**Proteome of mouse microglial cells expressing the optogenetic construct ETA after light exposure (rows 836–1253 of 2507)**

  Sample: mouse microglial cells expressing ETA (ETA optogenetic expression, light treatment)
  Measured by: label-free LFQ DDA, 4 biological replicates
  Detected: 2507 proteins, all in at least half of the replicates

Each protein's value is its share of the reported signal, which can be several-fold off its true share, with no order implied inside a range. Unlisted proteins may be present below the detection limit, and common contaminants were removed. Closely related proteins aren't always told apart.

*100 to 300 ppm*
gene,protein_name
Aatf,Protein AATF
Abcd3,ATP-binding cassette sub-family D member 3
Abr,Active breakpoint cluster region-related protein
Acad9,"Complex I assembly factor ACAD9, mitochondrial"
Acot13,Acyl-coenzyme A thioesterase 13
Acot9/Acot10,"Acyl-coenzyme A thioesterase 9, mitochondrial"
Acp1,Low molecular weight phosphotyrosine protein phosphatase
Acsl1,Long-chain-fatty-acid--CoA ligase 1
Actr1b,Beta-centractin
Adgre1,Adhesion G protein-coupled receptor E1
Adissp,Adipose-secreted signaling protein
Adk,Adenosine kinase
Adss2,Adenylosuccinate synthetase isozyme 2
Agk,"Acylglycerol kinase, mitochondrial"
Aimp2,Aminoacyl tRNA synthase complex-interacting multifunctional protein 2
Ak2,"Adenylate kinase 2, mitochondrial"
Akr1a1,Aldo-keto reductase family 1 member A1
Alg5,Dolichyl-phosphate beta-glucosyltransferase
Ankfy1,Rabankyrin-5
Anxa3,Annexin A3
Anxa7,Annexin A7
Ap1b1,AP-1 complex subunit beta-1
Ap1m1,AP-1 complex subunit mu-1
Ap1s1,AP-1 complex subunit sigma-1A
Ap2a2,AP-2 complex subunit alpha-2
Ap2b1,AP-2 complex subunit beta
Apmap,Adipocyte plasma membrane-associated protein
Aqr,RNA helicase aquarius
Arf5,ADP-ribosylation factor 5
Arf6,ADP-ribosylation factor 6
Arhgap1,Rho GTPase-activating protein 1
Arhgef2,Rho guanine nucleotide exchange factor 2
Arhgef6,Rho guanine nucleotide exchange factor 6
Arl6ip5,PRA1 family protein 3
Arpc5,Actin-related protein 2/3 complex subunit 5
Arrb2,Beta-arrestin-2
Asah1,Acid ceramidase
Asl,Argininosuccinate lyase
Atl3,Atlastin-3
Atp1a3,Sodium/potassium-transporting ATPase subunit alpha-3
Atp2b1,Plasma membrane calcium-transporting ATPase 1
Atp5mk,"ATP synthase F(0) complex subunit k, mitochondrial"
Atp5pd,"ATP synthase peripheral stalk subunit d, mitochondrial"
Atp5po,"ATP synthase peripheral stalk subunit OSCP, mitochondrial"
Atp6v0a1,V-type proton ATPase 116 kDa subunit a 1
Atp6v1d,V-type proton ATPase subunit D
Atxn10,Ataxin-10
Bccip,BRCA2 and CDKN1A-interacting protein
Bpnt1,"3'(2'),5'-bisphosphate nucleotidase 1"
Bri3bp,BRI3-binding protein
Bsg,Basigin
Bysl,Bystin
Cab39,Calcium-binding protein 39
Capn2,Calpain-2 catalytic subunit
Caprin1,Caprin-1
Carm1,Histone-arginine methyltransferase CARM1
Cat,Catalase
Ccar1,Cell division cycle and apoptosis regulator protein 1
Ccdc47,PAT complex subunit CCDC47
Ccdc86,Coiled-coil domain-containing protein 86
Cd180,CD180 antigen
Cd36,Platelet glycoprotein 4
Cdc37,Hsp90 co-chaperone Cdc37
Cdc5l,Cell division cycle 5-like protein
Cds2,Phosphatidate cytidylyltransferase 2
Cebpz,CCAAT/enhancer-binding protein zeta
Cep170,Centrosomal protein of 170 kDa
Cherp,Calcium homeostasis endoplasmic reticulum protein
Chlsn,Cholesin
Chordc1,Cysteine and histidine-rich domain-containing protein 1
Ciao1,Probable cytosolic iron-sulfur protein assembly protein CIAO1
Cisd1,CDGSH iron-sulfur domain-containing protein 1
Ckap5,Cytoskeleton-associated protein 5
Cluh,Clustered mitochondria protein homolog
Cops3,COP9 signalosome complex subunit 3
Coro1b,Coronin-1B
Cox6b1,Cytochrome c oxidase subunit 6B1
Cpsf3,Cleavage and polyadenylation specificity factor subunit 3
Cpsf7,Cleavage and polyadenylation specificity factor subunit 7
Csnk2a1,Casein kinase II subunit alpha
Cstf1,Cleavage stimulation factor subunit 1
Ctsk,Cathepsin K
Ctss,Cathepsin S
Ctsz,Cathepsin Z
Cul3,Cullin-3
Cul4b,Cullin-4B
Cwc27,Spliceosome-associated protein CWC27 homolog
Cyba,Cytochrome b-245 light chain
Cyfip1,Cytoplasmic FMR1-interacting protein 1
Dad1,Dolichyl-diphosphooligosaccharide--protein glycosyltransferase subunit DAD1
Dbi,Acyl-CoA-binding protein
Dcaf13,DDB1- and CUL4-associated factor 13
Ddx1,ATP-dependent RNA helicase DDX1
Ddx10,Probable ATP-dependent RNA helicase DDX10
Ddx17,Probable ATP-dependent RNA helicase DDX17
Ddx19a,ATP-dependent RNA helicase DDX19A
Ddx20,Probable ATP-dependent RNA helicase DDX20
Ddx31,ATP-dependent DNA helicase DDX31
Ddx42,ATP-dependent RNA helicase DDX42
Ddx46,Probable ATP-dependent RNA helicase DDX46
Ddx52,Probable ATP-dependent RNA helicase DDX52
Ddx54,ATP-dependent RNA helicase DDX54
Ddx6,Probable ATP-dependent RNA helicase DDX6
Denr,Density-regulated protein
Dimt1,Dimethyladenosine transferase
Dis3,Exosome complex exonuclease RRP44
Dlat,"Dihydrolipoyllysine-residue acetyltransferase component of pyruvate dehydrogenase complex, mitochondrial"
Dlst,"Dihydrolipoyllysine-residue succinyltransferase component of 2-oxoglutarate dehydrogenase complex, mitochondrial"
Dnaja1,DnaJ homolog subfamily A member 1
Dnajc11,DnaJ homolog subfamily C member 11
Dnajc2,DnaJ homolog subfamily C member 2
Dnm2,Dynamin-2
Dock2,Dedicator of cytokinesis protein 2
Dpm1,Dolichol-phosphate mannosyltransferase subunit 1
Dpp3,Dipeptidyl peptidase 3
Drg1,Developmentally-regulated GTP-binding protein 1
Drg2,Developmentally-regulated GTP-binding protein 2
Dusp3,Dual specificity protein phosphatase 3
Dync1li1,Cytoplasmic dynein 1 light intermediate chain 1
Dynll1,"Dynein light chain 1, cytoplasmic"
Ehd1,EH domain-containing protein 1
Eif2b2,Translation initiation factor eIF2B subunit beta
Eif2b4,Translation initiation factor eIF2B subunit delta
Eif2b5,Translation initiation factor eIF2B subunit epsilon
Eif3k,Eukaryotic translation initiation factor 3 subunit K
Eif4h,Eukaryotic translation initiation factor 4H
Elmo1,Engulfment and cell motility protein 1
Eml2,Echinoderm microtubule-associated protein-like 2
Enoph1,Enolase-phosphatase E1
Epb41l2,Band 4.1-like protein 2
Ephx1,Epoxide hydrolase 1
Erh,Enhancer of rudimentary homolog
Erp29,Endoplasmic reticulum resident protein 29
Erp44,Endoplasmic reticulum resident protein 44
Esyt1,Extended synaptotagmin-1
Exosc2,Exosome complex component RRP4
Exosc9,Exosome complex component RRP45
EYFP,
Fam162a,Protein FAM162A
Fam50a,Protein FAM50A
Farsa,Phenylalanine--tRNA ligase alpha subunit
Farsb,Phenylalanine--tRNA ligase beta subunit
Fkbp11,Peptidyl-prolyl cis-trans isomerase FKBP11
Fkbp5,Peptidyl-prolyl cis-trans isomerase FKBP5
Fmnl1,Formin-like protein 1
Fus,RNA-binding protein FUS
Fxr1,RNA-binding protein FXR1
Gabarap/Gabarapl1,Gamma-aminobutyric acid receptor-associated protein
Galk1,Galactokinase
Galnt7,N-acetylgalactosaminyltransferase 7
Gba1,Lysosomal acid glucosylceramidase
Gclm,Glutamate--cysteine ligase regulatory subunit
Gemin5,Gem-associated protein 5
Gfm1,"Elongation factor G, mitochondrial"
Gfus,GDP-L-fucose synthase
Gk,Glycerol kinase
Glmp,Glycosylated lysosomal membrane protein
Glrx3,Glutaredoxin-3
Gmps,GMP synthase [glutamine-hydrolyzing]
Gnl1,Guanine nucleotide-binding protein-like 1
Gnpda1,Glucosamine-6-phosphate deaminase 1
Gpd2,"Glycerol-3-phosphate dehydrogenase, mitochondrial"
Gps1,COP9 signalosome complex subunit 1
Gpt,Alanine aminotransferase 1
Gpx4,Phospholipid hydroperoxide glutathione peroxidase GPX4
Gsdmd,Gasdermin-D
Gstm1,Glutathione S-transferase Mu 1
Gsto1,Glutathione S-transferase omega-1
Gtf2i,General transcription factor II-I
Gtpbp1,GTP-binding protein 1
Gyg1,Glycogenin-1
H1-0,Histone H1.0
H2ax/H2ac21,Histone H2AX
Hacd3,Very-long-chain (3R)-3-hydroxyacyl-CoA dehydratase 3
Hadha,"Trifunctional enzyme subunit alpha, mitochondrial"
Hcls1,Hematopoietic lineage cell-specific protein
Hdac2,Histone deacetylase 2
Hdlbp,Vigilin
Heatr3,HEAT repeat-containing protein 3
Hk1,Hexokinase-1
Hm13,Signal peptide peptidase
Hmga2,High mobility group protein HMGI-C
Hmgb3,High mobility group protein B3
Hnrnpll,Heterogeneous nuclear ribonucleoprotein L-like
Hpgds,Hematopoietic prostaglandin D synthase
Hsd17b10,3-hydroxyacyl-CoA dehydrogenase type-2
Hsd17b4,Peroxisomal multifunctional enzyme type 2
Iars2,"Isoleucine--tRNA ligase, mitochondrial"
Ifi204,Interferon-activable protein 204
Igf2bp2,Insulin-like growth factor 2 mRNA-binding protein 2
Immt,MICOS complex subunit Mic60
Impa1,Inositol monophosphatase 1
Impa2,Inositol monophosphatase 2
Ipo4,Importin-4
Irgm1,Immunity-related GTPase family M protein 1
Isg15,Ubiquitin-like protein ISG15
Isyna1,Inositol-3-phosphate synthase 1
Itga4,Integrin alpha-4
Itgam,Integrin alpha-M
Itgb1,Integrin beta-1
Kctd12,BTB/POZ domain-containing protein KCTD12
Khdrbs1,"KH domain-containing, RNA-binding, signal transduction-associated protein 1"
Khsrp,Far upstream element-binding protein 2
Kpna3,Importin subunit alpha-4
Kpna4,Importin subunit alpha-3
Krr1,KRR1 small subunit processome component homolog
Larp7,La-related protein 7
Lgmn,Legumain
Lig1,DNA ligase 1
Lilrb4a,Leukocyte immunoglobulin-like receptor subfamily B member 4A
Lman2,Vesicular integral-membrane protein VIP36
Lmf2,Lipase maturation factor 2
Lpl,Lipoprotein lipase
Lrpap1,Alpha-2-macroglobulin receptor-associated protein
Lsm12,Protein LSM12
Lta4h,Leukotriene A-4 hydrolase
Luc7l3,Luc7-like protein 3
Mak16,Protein MAK16 homolog
Mapre1,Microtubule-associated protein RP/EB family member 1
Mcm4,DNA replication licensing factor MCM4
Mesd,LRP chaperone MESD
Mlkl,Mixed lineage kinase domain-like protein
Mmut,"Methylmalonyl-CoA mutase, mitochondrial"
Mri1,Methylthioribose-1-phosphate isomerase
Mrps33,Small ribosomal subunit protein mS33
Mrps5,Small ribosomal subunit protein uS5m
Msh6,DNA mismatch repair protein Msh6
Mtco1,Cytochrome c oxidase subunit 1
Mtrex,Exosome RNA helicase MTR4
Mydgf,Myeloid-derived growth factor
Myef2,Myelin expression factor 2
Myl12b/Myl9,Myosin regulatory light chain 12B
Myo1d,Unconventional myosin-Id
Myo1e,Unconventional myosin-Ie
Myof,Myoferlin
Naa25,"N-alpha-acetyltransferase 25, NatB auxiliary subunit"
Napa,Alpha-soluble NSF attachment protein
Ncbp1,Nuclear cap-binding protein subunit 1
Nceh1,Neutral cholesterol ester hydrolase 1
Ncf4,Neutrophil cytosol factor 4
Ndufa9,"NADH dehydrogenase [ubiquinone] 1 alpha subcomplex subunit 9, mitochondrial"
Ndufs1,"NADH-ubiquinone oxidoreductase 75 kDa subunit, mitochondrial"
Ndufs2,"NADH dehydrogenase [ubiquinone] iron-sulfur protein 2, mitochondrial"
Nedd8,Ubiquitin-like protein NEDD8
Nhp2,H/ACA ribonucleoprotein complex subunit 2
Niban2,Protein Niban 2
Nif3l1,NIF3-like protein 1
Nle1,Notchless protein homolog 1
Noc2l,Nucleolar complex protein 2 homolog
Noc3l,Nucleolar complex protein 3 homolog
Noc4l,Nucleolar complex protein 4 homolog
Nol10,Nucleolar protein 10
Nol9,Polynucleotide 5'-hydroxyl-kinase NOL9
Nomo1,BOS complex subunit NOMO1
Npm3,Nucleoplasmin-3
Nptn,Neuroplastin
Nras/Hras,GTPase NRas
Nsa2,Ribosome biogenesis protein NSA2 homolog
Nup155,Nuclear pore complex protein Nup155
Nup50,Nuclear pore complex protein Nup50
Nup93,Nuclear pore complex protein Nup93
Nup98,Nuclear pore complex protein Nup98-Nup96
Ogdh,2-oxoglutarate dehydrogenase complex component E1
Ola1,Obg-like ATPase 1
Osbpl8,Oxysterol-binding protein-related protein 8
Pak1ip1,p21-activated protein kinase-interacting protein 1
Pbdc1,Protein PBDC1
Pc,"Pyruvate carboxylase, mitochondrial"
Pck2,"Phosphoenolpyruvate carboxykinase [GTP], mitochondrial"
Pdcd11,Protein RRP5 homolog
Pdcd6ip,Programmed cell death 6-interacting protein
Pdia6,Protein disulfide-isomerase A6
Pds5a,Sister chromatid cohesion protein PDS5 homolog A
Pelo,Protein pelota homolog
Pepd,Xaa-Pro dipeptidase
Picalm,Phosphatidylinositol-binding clathrin assembly protein
Pitpnb,Phosphatidylinositol transfer protein beta isoform
Plod1,"Procollagen-lysine,2-oxoglutarate 5-dioxygenase 1"
Pls3,Plastin-3
Plxnb2,Plexin-B2
Pmpca,Mitochondrial-processing peptidase subunit alpha
Pno1,RNA-binding protein PNO1
Polr1b,DNA-directed RNA polymerase I subunit RPA2
Ppat,Amidophosphoribosyltransferase
Ppig,Peptidyl-prolyl cis-trans isomerase G
Ppp1ca,Serine/threonine-protein phosphatase PP1-alpha catalytic subunit
Ppp1cb,Serine/threonine-protein phosphatase PP1-beta catalytic subunit
Ppp5c,Serine/threonine-protein phosphatase 5
Prkcsh,Glucosidase 2 subunit beta
Prmt5,Protein arginine N-methyltransferase 5
Prpf38b,Pre-mRNA-splicing factor 38B
Prps2,Ribose-phosphate pyrophosphokinase 2
Prpsap2,Phosphoribosyl pyrophosphate synthase-associated protein 2
Psmb2,Proteasome subunit beta type-2
Psmd4,26S proteasome non-ATPase regulatory subunit 4
Psmd8,26S proteasome non-ATPase regulatory subunit 8
Psme1,Proteasome activator complex subunit 1
Ptk2b,Protein-tyrosine kinase 2-beta
Ptpa,Serine/threonine-protein phosphatase 2A activator
Ptrh2,"Peptidyl-tRNA hydrolase 2, mitochondrial"
Puf60,Poly(U)-binding-splicing factor PUF60
Rab5a,Ras-related protein Rab-5A
Rab8a,Ras-related protein Rab-8A
Rab8b,Ras-related protein Rab-8B
Rac2,Ras-related C3 botulinum toxin substrate 2
Rala,Ras-related protein Ral-A
Ranbp3,Ran-binding protein 3
Rangap1,Ran GTPase-activating protein 1
Rbm14,RNA-binding protein 14
Rbm28,RNA-binding protein 28
Rbm3,RNA-binding protein 3
Rbmxl1,"RNA binding motif protein, X-linked-like-1"
Rdx,Radixin
Rexo4,RNA exonuclease 4
Rfc1,Replication factor C subunit 1
Rfc5,Replication factor C subunit 5
Rheb,GTP-binding protein Rheb
Riok1,Serine/threonine-protein kinase RIO1
Riox1,Ribosomal oxygenase 1
Rnf213,E3 ubiquitin-protein ligase RNF213
Rpf1,Ribosome production factor 1
Rpl7l1,Large ribosomal subunit protein uL30-like 1
Rrp1,Ribosomal RNA processing protein 1 homolog A
Rrp15,RRP15-like protein
Rrp1b,Ribosomal RNA processing protein 1 homolog B
Rrp8,Ribosomal RNA-processing protein 8
Rtcb,RNA-splicing ligase RtcB homolog
S100a10,Protein S100-A10
Sacm1l,Phosphatidylinositol-3-phosphatase SAC1
Sbds,Ribosome maturation protein SBDS
Sec11a,Signal peptidase complex catalytic subunit SEC11A
Sec23b,Protein transport protein Sec23B
Sec63,Translocation protein SEC63 homolog
Senp3,Sentrin-specific protease 3
Septin7,Septin-7
Serpinb1a,Leukocyte elastase inhibitor A
Sfxn1,Sideroflexin-1
Sh3pxd2b,SH3 and PX domain-containing protein 2B
Skic8,Superkiller complex protein 8
Slc25a13,"Electrogenic aspartate/glutamate antiporter SLC25A13, mitochondrial"
Slc2a1,"Solute carrier family 2, facilitated glucose transporter member 1"
Slc4a7,Sodium bicarbonate cotransporter 3
Slk,STE20-like serine/threonine-protein kinase
Sltm,SAFB-like transcription modulator
Smc1a,Structural maintenance of chromosomes protein 1A
Smc4,Structural maintenance of chromosomes protein 4
Smpdl3b,Acid sphingomyelinase-like phosphodiesterase 3b
Sms,Spermine synthase
Smu1,WD40 repeat-containing protein SMU1
Snrnp200,U5 small nuclear ribonucleoprotein 200 kDa helicase
Snrnp40,U5 small nuclear ribonucleoprotein 40 kDa protein
Snx5,Sorting nexin-5
Sod2,"Superoxide dismutase [Mn], mitochondrial"
Spout1,28S rRNA (uridine-N(3))-methyltransferase
Srpk1,SRSF protein kinase 1
Ssbp1,"Single-stranded DNA-binding protein, mitochondrial"
Stip1,Stress-induced-phosphoprotein 1
Stom,Stomatin
Stt3a,Dolichyl-diphosphooligosaccharide--protein glycosyltransferase subunit STT3A
Stt3b,Dolichyl-diphosphooligosaccharide--protein glycosyltransferase subunit STT3B
Sugt1,Protein SGT1 homolog
Supt5h,Transcription elongation factor SPT5
Sympk,Symplekin
Tapbp,Tapasin
Tbc1d15,TBC1 domain family member 15
Tbl3,Transducin beta-like protein 3
Tcerg1,Transcription elongation regulator 1
Thop1,Thimet oligopeptidase
Tigar,"Fructose-2,6-bisphosphatase TIGAR"
Tiprl,TIP41-like protein
Tm9sf3,Transmembrane 9 superfamily member 3
Tm9sf4,Transmembrane 9 superfamily member 4
Tma16,Translation machinery-associated protein 16
Tmed5,Transmembrane emp24 domain-containing protein 5
Tmed9,Transmembrane emp24 domain-containing protein 9
Tmem11,"Transmembrane protein 11, mitochondrial"
Tmem33,Transmembrane protein 33
Tmpo,"Lamina-associated polypeptide 2, isoforms beta/delta/epsilon/gamma"
Tmx1,Thioredoxin-related transmembrane protein 1
Tmx3,Protein disulfide-isomerase TMX3
Tnfaip8l2,Tumor necrosis factor alpha-induced protein 8-like protein 2
Trim28,Transcription intermediary factor 1-beta
Trmt61a,tRNA (adenine(58)-N(1))-methyltransferase catalytic subunit TRMT61A
Tsnax,Translin-associated protein X
U2surp,U2 snRNP-associated SURP motif-containing protein
Uap1l1,UDP-N-acetylhexosamine pyrophosphorylase-like protein 1
Ubap2l,Ubiquitin-associated protein 2-like
Ubtf,Nucleolar transcription factor 1
Uchl3,Ubiquitin carboxyl-terminal hydrolase isozyme L3
Ufm1,Ubiquitin-fold modifier 1
Ugt1a7,UDP-glucuronosyltransferase 1A7
Upf1,Regulator of nonsense transcripts 1
Uqcrfs1,"Cytochrome b-c1 complex subunit Rieske, mitochondrial"
Usp4,Ubiquitin carboxyl-terminal hydrolase 4
Usp5,Ubiquitin carboxyl-terminal hydrolase 5
Utp11,Probable U3 small nucleolar RNA-associated protein 11
Utp14a,U3 small nucleolar RNA-associated protein 14 homolog A
Utp15,U3 small nucleolar RNA-associated protein 15 homolog
Utp18,U3 small nucleolar RNA-associated protein 18 homolog
Utp20,Small subunit processome component 20 homolog
Utp3,Something about silencing protein 10
Utp4,U3 small nucleolar RNA-associated protein 4 homolog
Vapa,Vesicle-associated membrane protein-associated protein A
Vav1,Proto-oncogene vav
Vps13c,Intermembrane lipid transfer protein VPS13C
Vrk1,Serine/threonine-protein kinase VRK1
Wbp11,WW domain-binding protein 11
Wdr3,WD repeat-containing protein 3
Wdr5,WD repeat-containing protein 5
Wdr82,WD repeat-containing protein 82
Xpo5,Exportin-5
Xpot,Exportin-T
Xrcc6,X-ray repair cross-complementing protein 6
Xrn2,5'-3' exoribonuclease 2
Yars1,"Tyrosine--tRNA ligase, cytoplasmic"
Yars2,"Tyrosine--tRNA ligase, mitochondrial"
Ykt6,Synaptobrevin homolog YKT6
Zc3h18,Zinc finger CCCH domain-containing protein 18